# TBC1D4 interactors immunoprecipitated from insulin-stimulated human skeletal muscle, compared with control IgG

Insulin promotes glucose uptake into muscle by activating Akt, which phosphorylates the Rab GTPase-activating protein TBC1D4 (AS160). This releases GLUT4 transporter vesicles for delivery to the cell surface. TBC1D4 was immunoprecipitated with a C-terminal antibody from human skeletal muscle lysates taken after insulin stimulation. Co-purifying proteins are compared with those captured by a non-specific control IgG.

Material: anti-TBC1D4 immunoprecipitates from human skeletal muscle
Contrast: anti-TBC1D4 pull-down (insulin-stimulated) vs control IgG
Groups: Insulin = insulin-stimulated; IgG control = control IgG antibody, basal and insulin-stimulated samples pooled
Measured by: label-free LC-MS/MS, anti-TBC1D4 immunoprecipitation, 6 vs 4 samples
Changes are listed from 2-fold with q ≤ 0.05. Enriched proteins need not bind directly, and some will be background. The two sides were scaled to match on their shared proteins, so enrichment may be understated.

Of 435 proteins compared, 84 were enriched.

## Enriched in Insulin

| gene name | protein | fold change | q |
| --- | --- | --- | --- |
| MAP4 | Microtubule-associated protein | 1900x | 4e-10 |
| NRAP | Nebulin-related-anchoring protein | 59x | 3e-08 |
| IGFN1 | Immunoglobulin-like and fibronectin type III domain-containing protein 1 | 35x | 0.01 |
| AHNAK | Neuroblast differentiation-associated protein AHNAK | 22x | 0.0001 |
| PABPC4 | Polyadenylate-binding protein 4 | 13x | 3e-05 |
| NACA | Nascent polypeptide-associated complex subunit alpha, muscle-specific form | 11x | 1e-05 |
| KLHL40 | Kelch-like protein 40 | 10x | 9e-06 |
| MYH4 | Myosin-4 | 10x | 3e-05 |
| MYH7 | Myosin-7 | 9.1x | 1e-05 |
| KLHL41 | Kelch-like protein 41 | 9x | 1e-05 |
| MYL3 | Myosin light chain 3 | 8.4x | 1e-05 |
| SMARCC2 | SWI/SNF complex subunit SMARCC2 | 7x | 0.0002 |
| ATAD3A | ATPase family AAA domain-containing protein 3A | 6.2x | 0.0002 |
| MYH2 | Myosin-2 | 6.1x | 2e-05 |
| ATP2A3 | Sarcoplasmic/endoplasmic reticulum calcium ATPase 3 | 5.3x | 0.0002 |
| ATP2A2 | Sarcoplasmic/endoplasmic reticulum calcium ATPase 2 | 4.9x | 0.0002 |
| PFDN4 | Prefoldin subunit 4 | 4.7x | 0.0003 |
| ATP2A1 | Sarcoplasmic/endoplasmic reticulum calcium ATPase 1 | 4.6x | 3e-05 |
| MYL1 | Myosin light chain 1/3, skeletal muscle isoform | 4.4x | 7e-05 |
| CYC1 | Cytochrome c1, heme protein, mitochondrial | 4x | 0.0003 |
| ARID1A | AT-rich interactive domain-containing protein 1A | 3.9x | 0.0002 |
| SMARCA2 | SWI/SNF-related matrix-associated actin-dependent regulator of chromatin subfamily A member 2 | 3.7x | 7e-05 |
| MYL2 | Myosin regulatory light chain 2, ventricular/cardiac muscle isoform | 3.6x | 0.0002 |
| SMARCE1 | SWI/SNF-related matrix-associated actin-dependent regulator of chromatin subfamily E member 1 | 3.6x | 2e-05 |
| PDLIM5 | PDZ and LIM domain protein 5 | 3.3x | 0.002 |
| MYL6B | Myosin light chain 6B | 3.3x | 0.01 |
| MYL11 | Myosin regulatory light chain 11 | 3.3x | 0.002 |
| UQCR10 | Cytochrome b-c1 complex subunit 9 | 3.2x | 0.001 |
| HSPB6 | Heat shock protein beta-6 | 2.9x | 0.007 |
| CENPV | Centromere protein V | 2.9x | 0.02 |
| SAMM50 | Sorting and assembly machinery component 50 homolog | 2.9x | 0.0008 |
| CPT1B | Carnitine O-palmitoyltransferase 1, muscle isoform | 2.8x | 0.0002 |
| YWHAG | 14-3-3 protein gamma | 2.6x | 0.001 |
| DPF3 | Zinc finger protein DPF3 | 2.6x | 0.003 |
| ERLIN2 | Erlin-2 | 2.6x | 0.0002 |
| IMMT | MICOS complex subunit MIC60 | 2.6x | 0.0007 |
| CHCHD3 | MICOS complex subunit MIC19 | 2.5x | 0.001 |
| UQCRH/UQCRHL | Cytochrome b-c1 complex subunit 6, mitochondrial | 2.5x | 0.003 |
| NDUFA4 | Cytochrome c oxidase subunit NDUFA4 | 2.5x | 0.003 |
| HSPB1 | Heat shock protein beta-1 | 2.5x | 0.006 |
| NDUFS6 | NADH dehydrogenase [ubiquinone] iron-sulfur protein 6, mitochondrial | 2.5x | 0.0004 |
| CRYAB | Alpha-crystallin B chain | 2.4x | 0.004 |
| TFG | Protein TFG | 2.3x | 0.004 |
| NDUFA2 | NADH dehydrogenase [ubiquinone] 1 alpha subcomplex subunit 2 | 2.3x | 0.003 |
| NDUFS1 | NADH-ubiquinone oxidoreductase 75 kDa subunit, mitochondrial | 2.2x | 0.001 |
| SLC25A3 | Solute carrier family 25 member 3 | 2.2x | 0.009 |
| NDUFV2 | NADH dehydrogenase [ubiquinone] flavoprotein 2, mitochondrial | 2.1x | 0.004 |
| NDUFS2 | NADH dehydrogenase [ubiquinone] iron-sulfur protein 2, mitochondrial | 2.1x | 0.002 |
| SS18L1 | Calcium-responsive transactivator | 2.1x | 0.01 |
| RPS27A | Ubiquitin-ribosomal protein eS31 fusion protein | 2x | 0.002 |

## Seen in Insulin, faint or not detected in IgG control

| symbol | description | replicates detected |
| --- | --- | --- |
| TBC1D4 | TBC1 domain family member 4 | 6/6 |
| STRN3 | Striatin-3 | 6/6 |
| SNX9 | Sorting nexin-9 | 6/6 |
| VASP | Vasodilator-stimulated phosphoprotein | 6/6 |
| NUMA1 | Nuclear mitotic apparatus protein 1 | 6/6 |
| SPATS2L | SPATS2-like protein | 6/6 |
| SEC23IP | SEC23-interacting protein | 6/6 |
| TBC1D1 | TBC1 domain family member 1 | 6/6 |
| STRIP2 | Striatin-interacting protein 2 | 6/6 |
| NOS1 | Nitric oxide synthase 1 | 6/6 |
| CLIC1 | Chloride intracellular channel protein 1 | 6/6 |
| SLMAP | Sarcolemmal membrane-associated protein | 6/6 |
| ZNF638 | Zinc finger protein 638 | 6/6 |
| DAPK2 | Death-associated protein kinase 2 | 6/6 |
| MOB4 | MOB-like protein phocein | 6/6 |
| ATXN2 | Ataxin-2 | 6/6 |
| STRN | Striatin | 6/6 |
| AKAP13 | A-kinase anchor protein 13 | 6/6 |
| MORC2 | ATPase MORC2 | 6/6 |
| TAX1BP1 | Tax1-binding protein 1 | 6/6 |
| FGFR1OP2 | FGFR1 oncogene partner 2 | 6/6 |
| LARP1 | La-related protein 1 | 6/6 |
| XRN1 | 5'-3' exoribonuclease 1 | 6/6 |
| NUFIP2 | FMR1-interacting protein NUFIP2 | 6/6 |
| ACTR2 | Actin-related protein 2 | 6/6 |
| ATXN2L | Ataxin-2-like protein | 6/6 |
| SQOR | Sulfide:quinone oxidoreductase, mitochondrial | 6/6 |
| PDLIM1 | PDZ and LIM domain protein 1 | 6/6 |
| SAMHD1 | Deoxynucleoside triphosphate triphosphohydrolase SAMHD1 | 6/6 |
| CMYA5 | Cardiomyopathy-associated protein 5 | 6/6 |
| MYO18B | Unconventional myosin-XVIIIb | 6/6 |
| TUT4 | Terminal uridylyltransferase 4 | 6/6 |
| SH3KBP1 | SH3 domain-containing kinase-binding protein 1 | 6/6 |
| HIP1R | Huntingtin-interacting protein 1-related protein | 6/6 |

TBC1D1 co-precipitates specifically with TBC1D4 and was not detected in the control pull-downs. The same holds for the striatin-complex members STRN3 and STRIP2, NOS1 and the sarcolemmal protein SLMAP. Abundant contractile and calcium-handling proteins (myosins, myosin light chains, SERCA pumps) are also enriched, but in a muscle lysate some of this may be non-specific binding rather than true association.